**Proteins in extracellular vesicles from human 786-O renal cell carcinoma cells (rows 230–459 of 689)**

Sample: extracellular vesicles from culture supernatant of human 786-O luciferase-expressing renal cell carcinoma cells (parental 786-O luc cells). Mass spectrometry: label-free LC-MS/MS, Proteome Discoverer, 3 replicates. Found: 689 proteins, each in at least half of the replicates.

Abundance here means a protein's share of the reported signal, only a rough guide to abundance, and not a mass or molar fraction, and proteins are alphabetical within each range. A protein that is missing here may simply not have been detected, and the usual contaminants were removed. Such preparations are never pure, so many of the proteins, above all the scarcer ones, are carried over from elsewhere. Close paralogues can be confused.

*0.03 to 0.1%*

| gene name | protein id | protein | annotated in |
| --- | --- | --- | --- |
| ANXA3 | P12429 | Annexin A3 |  |
| ATP1B1 | P05026 | Sodium/potassium-transporting ATPase subunit beta-1 | cell membrane and apical cell membrane |
| CAPN1 | P07384 | Calpain-1 catalytic subunit | cytoplasm and cell membrane |
| CAV1 | Q03135 | Caveolin-1 | Golgi and cell membrane |
| CD47 | Q08722 | Leukocyte surface antigen CD47 | cell membrane |
| CLIC4 | Q9Y696 | Chloride intracellular channel protein 4 | cytoplasm and cytoskeleton |
| COL6A1 | P12109 | Collagen alpha-1(VI) chain | secreted and extracellular space |
| CTSD | P07339 | Cathepsin D | lysosome and melanosome |
| DNM1L | O00429 | Dynamin-1-like protein | cytoplasm and cytosol |
| DPP4 | P27487 | Dipeptidyl peptidase 4 | secreted and cell membrane |
| FSCN1 | Q16658 | Fascin | cytoplasm and cytosol |
| GALK1 | P51570 | Galactokinase |  |
| HSPH1 | Q92598 | Heat shock protein 105 kDa | cytoplasm |
| IDH1 | O75874 | Isocitrate dehydrogenase [NADP] cytoplasmic | cytoplasm and cytosol |
| IST1 | P53990 | IST1 homolog | cytoplasmic vesicle and cytoplasm |
| KPNA4 | O00629 | Importin subunit alpha-3 | cytoplasm and nucleus |
| MCCC1 | Q96RQ3 | Methylcrotonoyl-CoA carboxylase subunit alpha, mitochondrial | mitochondrion |
| MYADM | Q96S97 | Myeloid-associated differentiation marker | membrane |
| PA2G4 | Q9UQ80 | Proliferation-associated protein 2G4 | cytoplasm and nucleus |
| PLIN3 | O60664 | Perilipin-3 | lipid droplet and endosome membrane |
| PSMD2 | Q13200 | 26S proteasome non-ATPase regulatory subunit 2 |  |
| RAB2A | P61019 | Ras-related protein Rab-2A | endoplasmic reticulum and melanosome |
| REEP5 | Q00765 | Receptor expression-enhancing protein 5 | endoplasmic reticulum and sarcoplasmic reticulum membrane |
| RPL13 | P26373 | Large ribosomal subunit protein eL13 | cytoplasm |
| RPL22 | P35268 | Large ribosomal subunit protein eL22 | cytoplasm |
| RPL31 | P62899 | Large ribosomal subunit protein eL31 | cytoplasm |
| RPL4 | P36578 | Large ribosomal subunit protein uL4 | cytoplasm |
| RPL7 | P18124 | Large ribosomal subunit protein uL30 | cytoplasm |
| RPL7A | P62424 | Large ribosomal subunit protein eL8 | cytoplasm |
| RPS3 | P23396 | Small ribosomal subunit protein uS3 | cytoplasm and nucleus |
| RPS4X | P62701 | Small ribosomal subunit protein eS4, X isoform | cytoplasm and nucleus |
| RPSA | P08865 | Small ribosomal subunit protein uS2 | cell membrane and cytoplasm |
| SCAMP3 | O14828 | Secretory carrier-associated membrane protein 3 | membrane |
| SCARB1 | Q8WTV0 | Scavenger receptor class B member 1 | cell membrane and membrane |
| SEPTIN7 | Q16181 | Septin-7 | cytoplasm and chromosome |
| SLC26A2 | P50443 | Sulfate transporter | cell membrane and apical cell membrane |
| SLCO4A1 | Q96BD0 | Solute carrier organic anion transporter family member 4A1 | cell membrane |
| SND1 | Q7KZF4 | Staphylococcal nuclease domain-containing protein 1 | cytoplasm and nucleus |
| STEAP3 | Q658P3 | Metalloreductase STEAP3 | endosome membrane |
| TGM2 | P21980 | Protein-glutamine gamma-glutamyltransferase 2 | cytoplasm and cytosol |
| TPI1 | P60174 | Triosephosphate isomerase | cytoplasm |
| YARS1 | P54577 | Tyrosine--tRNA ligase, cytoplasmic | cytoplasm and nucleus |
| YKT6 | O15498 | Synaptobrevin homolog YKT6 | cytoplasm and cytosol |
| ZDHHC5 | Q9C0B5 | Palmitoyltransferase ZDHHC5 | cell membrane and synapse |

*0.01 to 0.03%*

| symbol | accession | name | annotated in |
| --- | --- | --- | --- |
| AARS1 | P49588 | Alanine--tRNA ligase, cytoplasmic | cytoplasm and nucleus |
| ACO1 | P21399 | Cytoplasmic aconitate hydratase | cytoplasm and cytosol |
| ACTN4 | O43707 | Alpha-actinin-4 | nucleus and cytoplasm |
| ACTR2 | P61160 | Actin-related protein 2 | cytoplasm and cytoskeleton |
| ACTR3 | P61158 | Actin-related protein 3 | cytoplasm and cytoskeleton |
| ADAM9 | Q13443 | Disintegrin and metalloproteinase domain-containing protein 9 | cell membrane and secreted |
| ADAMTS1 | Q9UHI8 | A disintegrin and metalloproteinase with thrombospondin motifs 1 | secreted and extracellular space |
| ADGRE5 | P48960 | Adhesion G protein-coupled receptor E5 | cell membrane and secreted |
| ADSL | P30566 | Adenylosuccinate lyase |  |
| AHCYL2 | Q96HN2 | Adenosylhomocysteinase 3 | cytoplasm and microsome |
| ALDH1L1 | O75891 | Cytosolic 10-formyltetrahydrofolate dehydrogenase | cytoplasm and cytosol |
| ALDH9A1 | P49189 | 4-trimethylaminobutyraldehyde dehydrogenase | cytoplasm and cytosol |
| ARF4 | P18085 | ADP-ribosylation factor 4 | Golgi and membrane |
| ARPC2 | O15144 | Actin-related protein 2/3 complex subunit 2 | cytoplasm and cytoskeleton |
| ASL | P04424 | Argininosuccinate lyase |  |
| ATIC | P31939 | Bifunctional purine biosynthesis protein ATIC | cytoplasm and cytosol |
| ATP2B1 | P20020 | Plasma membrane calcium-transporting ATPase 1 | cell membrane and basolateral cell membrane |
| ATP5F1B | P06576 | ATP synthase F(1) complex subunit beta, mitochondrial | mitochondrion |
| ATP6V1A | P38606 | V-type proton ATPase catalytic subunit A | cytoplasm and cytosol |
| BCAP31 | P51572 | B-cell receptor-associated protein 31 | endoplasmic reticulum |
| BPGM | P07738 | Bisphosphoglycerate mutase |  |
| BZW1 | Q7L1Q6 | eIF5-mimic protein 2 |  |
| CAB39 | Q9Y376 | Calcium-binding protein 39 | cytoplasm |
| CAPN2 | P17655 | Calpain-2 catalytic subunit | cytoplasm and cell membrane |
| CAPZA1 | P52907 | F-actin-capping protein subunit alpha-1 | cytoplasm and cytoskeleton |
| CASK | O14936 | Peripheral plasma membrane protein CASK | nucleus and cytoplasm |
| CBR1 | P16152 | Carbonyl reductase [NADPH] 1 | cytoplasm |
| CD109 | Q6YHK3 | CD109 antigen | cell membrane |
| CDCP1 | Q9H5V8 | CUB domain-containing protein 1 | cell membrane and secreted |
| CHMP2A | O43633 | Charged multivesicular body protein 2a | late endosome membrane and nucleus |
| CHMP4B | Q9H444 | Charged multivesicular body protein 4b | cytoplasm and cytosol |
| CNP | P09543 | 2',3'-cyclic-nucleotide 3'-phosphodiesterase | membrane and melanosome |
| CPNE3 | O75131 | Copine-3 | nucleus and cytoplasm |
| CRIM1 | Q9NZV1 | Cysteine-rich motor neuron 1 protein | secreted and cell membrane |
| CTSZ | Q9UBR2 | Cathepsin Z | lysosome |
| CYRIB | Q9NUQ9 | CYFIP-related Rac1 interactor B | membrane and mitochondrion |
| DCXR | Q7Z4W1 | L-xylulose reductase | membrane |
| DDX39B | Q13838 | Spliceosome RNA helicase DDX39B | nucleus and cytoplasm |
| DNAJA1 | P31689 | DnaJ homolog subfamily A member 1 | membrane and cytoplasm |
| DSG2 | Q14126 | Desmoglein-2 | cell membrane and cell junction |
| DSP | P15924 | Desmoplakin | cell junction and desmosome |
| EEF1D | P29692 | Elongation factor 1-delta | nucleus |
| EHD3 | Q9NZN3 | EH domain-containing protein 3 | recycling endosome membrane and cell membrane |
| EIF3B | P55884 | Eukaryotic translation initiation factor 3 subunit B | cytoplasm and stress granule |
| EIF3CL | B5ME19 | Eukaryotic translation initiation factor 3 subunit C-like protein | cytoplasm |
| EIF3E | P60228 | Eukaryotic translation initiation factor 3 subunit E | cytoplasm and nucleus |
| EIF3F | O00303 | Eukaryotic translation initiation factor 3 subunit F | cytoplasm |
| ENPEP | Q07075 | Glutamyl aminopeptidase | cell membrane |
| EPHB2 | P29323 | Ephrin type-B receptor 2 | cell membrane and cell projection |
| GAL3ST1 | Q99999 | Galactosylceramide sulfotransferase | Golgi |
| GGH | Q92820 | Gamma-glutamyl hydrolase | secreted and extracellular space |
| GNA13 | Q14344 | Guanine nucleotide-binding protein subunit alpha-13 | cell membrane and melanosome |
| GNAS | Q5JWF2 | Guanine nucleotide-binding protein G(s) subunit alpha isoforms XLas | cell membrane and apical cell membrane |
| GPD1 | P21695 | Glycerol-3-phosphate dehydrogenase [NAD(+)], cytoplasmic | cytoplasm |
| GPI | P06744 | Glucose-6-phosphate isomerase | cytoplasm and secreted |
| GSTM2 | P28161 | Glutathione S-transferase Mu 2 | cytoplasm |
| GYG1 | P46976 | Glycogenin-1 | cytoplasm and nucleus |
| HAPLN1 | P10915 | Hyaluronan and proteoglycan link protein 1 | secreted and extracellular space |
| HSPA9 | P38646 | Stress-70 protein, mitochondrial | mitochondrion and nucleus |
| HYOU1 | Q9Y4L1 | Hypoxia up-regulated protein 1 | endoplasmic reticulum |
| ICAM1 | P05362 | Intercellular adhesion molecule 1 | membrane |
| IPO5 | O00410 | Importin-5 | cytoplasm and nucleus |
| IPO7 | O95373 | Importin-7 | cytoplasm and nucleus |
| JUP | P14923 | Junction plakoglobin | cell junction and adherens junction |
| KIRREL1 | Q96J84 | Kin of IRRE-like protein 1 | cell membrane |
| LAMP1 | P11279 | Lysosome-associated membrane glycoprotein 1 | lysosome and endosome membrane |
| LAP3 | P28838 | Cytosol aminopeptidase | cytoplasm |
| LYN | P07948 | Tyrosine-protein kinase Lyn | cell membrane and nucleus |
| MAP2K1 | Q02750 | Dual specificity mitogen-activated protein kinase kinase 1 | cytoplasm and cytoskeleton |
| MAT2A | P31153 | S-adenosylmethionine synthase isoform type-2 |  |
| MCAM | P43121 | Cell surface glycoprotein MUC18 | membrane |
| MGAT4B | Q9UQ53 | Alpha-1,3-mannosyl-glycoprotein 4-beta-N-acetylglucosaminyltransferase B | Golgi |
| MTHFD1 | P11586 | C-1-tetrahydrofolate synthase, cytoplasmic | cytoplasm |
| MYCT1 | Q8N699 | Myc target protein 1 | nucleus |
| MYL6 | P60660 | Myosin light polypeptide 6 |  |
| NACA | E9PAV3 | Nascent polypeptide-associated complex subunit alpha, muscle-specific form | cytoplasm and nucleus |
| NCAM1 | P13591 | Neural cell adhesion molecule 1 | cell membrane and secreted |
| NDRG1 | Q92597 | Protein NDRG1 | cytoplasm and cytosol |
| NDRG2 | Q9UN36 | Protein NDRG2 | cytoplasm and perinuclear region |
| NF2 | P35240 | Merlin | cell projection and filopodium membrane |
| NIBAN2 | Q96TA1 | Protein Niban 2 | cytoplasm and cytosol |
| NME2 | P22392 | Nucleoside diphosphate kinase B | cytoplasm and cell projection |
| OLA1 | Q9NTK5 | Obg-like ATPase 1 | cytoplasm and nucleus |
| P4HB | P07237 | Protein disulfide-isomerase | endoplasmic reticulum and melanosome |
| PABPC1 | P11940 | Polyadenylate-binding protein 1 | cytoplasm and stress granule |
| PAK2 | Q13177 | Serine/threonine-protein kinase PAK 2 | cytoplasm and nucleus |
| PARVA | Q9NVD7 | Alpha-parvin | cell junction and focal adhesion |
| PARVB | Q9HBI1 | Beta-parvin | cell junction and focal adhesion |
| PCBP1 | Q15365 | Poly(rC)-binding protein 1 | nucleus and cytoplasm |
| PCBP2 | Q15366 | Poly(rC)-binding protein 2 | nucleus and cytoplasm |
| PCCB | P05166 | Propionyl-CoA carboxylase beta chain, mitochondrial | mitochondrion |
| PCYOX1 | Q9UHG3 | Prenylcysteine oxidase 1 | lysosome |
| PDCD10 | Q9BUL8 | Programmed cell death protein 10 | cytoplasm and Golgi |
| PFKP | Q01813 | ATP-dependent 6-phosphofructokinase, platelet type | cytoplasm |
| PICALM | Q13492 | Phosphatidylinositol-binding clathrin assembly protein | cell membrane and membrane |
| PKLR | P30613 | Pyruvate kinase PKLR |  |
| PLOD2 | O00469 | Procollagen-lysine,2-oxoglutarate 5-dioxygenase 2 | rough endoplasmic reticulum membrane |
| PLXNB2 | O15031 | Plexin-B2 | cell membrane |
| PPIB | P23284 | Peptidyl-prolyl cis-trans isomerase B | virion and endoplasmic reticulum |
| PPP2R5A | Q15172 | Serine/threonine-protein phosphatase 2A 56 kDa regulatory subunit alpha isoform | cytoplasm and nucleus |
| PRRC1 | Q96M27 | Protein PRRC1 | Golgi and cytoplasm |
| PSMC2 | P35998 | 26S proteasome regulatory subunit 7 | cytoplasm |
| PSMD11 | O00231 | 26S proteasome non-ATPase regulatory subunit 11 | nucleus and cytoplasm |
| PSMD12 | O00232 | 26S proteasome non-ATPase regulatory subunit 12 |  |
| PSMD3 | O43242 | 26S proteasome non-ATPase regulatory subunit 3 |  |
| PSMD7 | P51665 | 26S proteasome non-ATPase regulatory subunit 7 |  |
| PSME1 | Q06323 | Proteasome activator complex subunit 1 |  |
| PTGR1 | Q14914 | Prostaglandin reductase 1 | cytoplasm |
| QSOX1 | O00391 | Sulfhydryl oxidase 1 | Golgi and secreted |
| RAB13 | P51153 | Ras-related protein Rab-13 | cell membrane and cytoplasmic vesicle membrane |
| RAB18 | Q9NP72 | Ras-related protein Rab-18 | endoplasmic reticulum and Golgi |
| RAB35 | Q15286 | Ras-related protein Rab-35 | cell membrane and membrane |
| RAB8B | Q92930 | Ras-related protein Rab-8B | cell membrane and cytoplasmic vesicle |
| RAP1GDS1 | P52306 | Rap1 GTPase-GDP dissociation stimulator 1 | cytoplasm and cytosol |
| RAP2B | P61225 | Ras-related protein Rap-2b | recycling endosome membrane |
| RARS1 | P54136 | Arginine--tRNA ligase, cytoplasmic | cytoplasm and cytosol |
| RDX | P35241 | Radixin | cell membrane and cytoplasm |
| RFTN1 | Q14699 | Raftlin | cell membrane and cytoplasm |
| RPL13A | P40429 | Large ribosomal subunit protein uL13 | cytoplasm |
| RPL19 | P84098 | Large ribosomal subunit protein eL19 | cytoplasm |
| RPL26 | P61254 | Large ribosomal subunit protein uL24 | cytoplasm |
| RPL3 | P39023 | Large ribosomal subunit protein uL3 | nucleus and nucleolus |
| RPL34 | P49207 | Large ribosomal subunit protein eL34 | cytoplasm and cytosol |
| RPL35 | P42766 | Large ribosomal subunit protein uL29 | cytoplasm |
| RPL5 | P46777 | Large ribosomal subunit protein uL18 | cytoplasm and nucleus |
| RPS17 | P08708 | Small ribosomal subunit protein eS17 | cytoplasm and nucleus |
| RPS18 | P62269 | Small ribosomal subunit protein uS13 | cytoplasm |
| RPS19 | P39019 | Small ribosomal subunit protein eS19 | cytoplasm and nucleus |
| RPS2 | P15880 | Small ribosomal subunit protein uS5 | cytoplasm and nucleus |
| RPS23 | P62266 | Small ribosomal subunit protein uS12 | cytoplasm and cytosol |
| RPS6 | P62753 | Small ribosomal subunit protein eS6 | cytoplasm and nucleus |
| RPS8 | P62241 | Small ribosomal subunit protein eS8 | cytoplasm and membrane |
| SEPTIN11 | Q9NVA2 | Septin-11 | cytoplasm and cytoskeleton |
| SEPTIN2 | Q15019 | Septin-2 | cytoplasm and cytoskeleton |
| SEPTIN9 | Q9UHD8 | Septin-9 | cytoplasm and cytoskeleton |
| SERINC1 | Q9NRX5 | Serine incorporator 1 | endoplasmic reticulum |
| SERPINF1 | P36955 | Pigment epithelium-derived factor | secreted and melanosome |
| SLC19A1 | P41440 | Reduced folate transporter | cell membrane and apical cell membrane |
| SLC2A14 | Q8TDB8 | Solute carrier family 2, facilitated glucose transporter member 14 | cell membrane |
| SLC39A10 | Q9ULF5 | Zinc transporter ZIP10 | cell membrane and apical cell membrane |
| SLC39A6 | Q13433 | Zinc transporter ZIP6 | cell membrane and cell projection |
| SLC5A6 | Q9Y289 | Sodium-dependent multivitamin transporter | cell membrane and apical cell membrane |
| SORD | Q00796 | Sorbitol dehydrogenase | mitochondrion and cell projection |
| SRSF2 | Q01130 | Serine/arginine-rich splicing factor 2 | nucleus and nucleoplasm |
| SRSF6 | Q13247 | Serine/arginine-rich splicing factor 6 | nucleus |
| SSRP1 | Q08945 | FACT complex subunit SSRP1 | nucleus and nucleolus |
| STAT5A | P42229 | Signal transducer and activator of transcription 5A | cytoplasm and nucleus |
| STX4 | Q12846 | Syntaxin-4 | cell membrane and cell projection |
| TGOLN2 | O43493 | Trans-Golgi network integral membrane protein 2 | cell membrane and Golgi |
| THBS1 | P07996 | Thrombospondin-1 | secreted and cell surface |
| TINAGL1 | Q9GZM7 | Tubulointerstitial nephritis antigen-like | secreted |
| TMBIM1 | Q969X1 | Protein lifeguard 3 | membrane and lysosome |
| TOLLIP | Q9H0E2 | Toll-interacting protein | cytoplasm and endosome |
| TOR1B | O14657 | Torsin-1B | endoplasmic reticulum and nucleus |
| TSG101 | Q99816 | Tumor susceptibility gene 101 protein | cytoplasm and early endosome membrane |
| TSPAN9 | O75954 | Tetraspanin-9 | membrane |
| TUBA4A | P68366 | Tubulin alpha-4A chain | cytoplasm and cytoskeleton |
| TUBB1 | Q9H4B7 | Tubulin beta-1 chain | cytoplasm and cytoskeleton |
| UCHL1 | P09936 | Ubiquitin carboxyl-terminal hydrolase isozyme L1 | cytoplasm and endoplasmic reticulum |
| UGCG | Q16739 | Ceramide glucosyltransferase | Golgi |
| UGDH | O60701 | UDP-glucose 6-dehydrogenase |  |
| VANGL1 | Q8TAA9 | Vang-like protein 1 | cell membrane |
| VDAC2 | P45880 | Non-selective voltage-gated ion channel VDAC2 | mitochondrion and membrane |
| VPS35 | Q96QK1 | Vacuolar protein sorting-associated protein 35 | cytoplasm and membrane |
| XPO1 | O14980 | Exportin-1 | cytoplasm and nucleus |
| XRCC6 | P12956 | X-ray repair cross-complementing protein 6 | nucleus and chromosome |
| YWHAB | P31946 | 14-3-3 protein beta/alpha | cytoplasm and melanosome |
| YWHAE | P62258 | 14-3-3 protein epsilon | nucleus and cytoplasm |
| YWHAQ | P27348 | 14-3-3 protein theta | cytoplasm |

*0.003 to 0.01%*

| symbol | accession | description | annotated in |
| --- | --- | --- | --- |
| ADAM17 | P78536 | Disintegrin and metalloproteinase domain-containing protein 17 | cell membrane |
| ALDH1A1 | P00352 | Aldehyde dehydrogenase 1A1 | cytoplasm and cytosol |
| BHMT | Q93088 | Betaine--homocysteine S-methyltransferase 1 | cytoplasm and cytosol |
| CKAP4 | Q07065 | Cytoskeleton-associated protein 4 | endoplasmic reticulum and cell membrane |
| CKM | P06732 | Creatine kinase M-type | cytoplasm |
| CRYZ | Q08257 | Quinone oxidoreductase | cytoplasm |
| CYFIP1 | Q7L576 | Cytoplasmic FMR1-interacting protein 1 | cytoplasm and perinuclear region |
| NOLC1 | Q14978 | Nucleolar and coiled-body phosphoprotein 1 | nucleus and nucleolus |
| NRP1 | O14786 | Neuropilin-1 | secreted and mitochondrion |
| RACK1 | P63244 | Small ribosomal subunit protein RACK1 | cell membrane and cytoplasm |
| RANGAP1 | P46060 | Ran GTPase-activating protein 1 | cytoplasm and nucleus |
| RPL24 | P83731 | Large ribosomal subunit protein eL24 | cytoplasm |
| RPS11 | P62280 | Small ribosomal subunit protein uS17 | cytoplasm and nucleus |
| SLC25A6 | P12236 | ADP/ATP translocase 3 | mitochondrion and membrane |
| SLC6A6 | P31641 | Sodium- and chloride-dependent taurine transporter | cell membrane |
| SPTAN1 | Q13813 | Spectrin alpha chain, non-erythrocytic 1 | cytoplasm and cytoskeleton |
| VDAC1 | P21796 | Non-selective voltage-gated ion channel VDAC1 | mitochondrion and cell membrane |